# RHTO_06344 (Blue-light-inducible Bli-3 protein), Rhodotorula toruloides [M7X207]

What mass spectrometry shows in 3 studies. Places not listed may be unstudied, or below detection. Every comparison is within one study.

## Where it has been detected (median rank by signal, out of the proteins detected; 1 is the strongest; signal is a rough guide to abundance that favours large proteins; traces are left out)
cultured cells: rank 520 of 2800 (3 studies, 390 to 590)

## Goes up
Rhodotorula toruloides cells grown on xylose in batch bioreactors | 120 h stationary phase vs 48 h exponential phase | 2.9× (n=3)
Rhodotorula toruloides cells grown on xylose in batch bioreactors | 168 h late stationary phase vs 48 h exponential phase | 3.4× (n=3)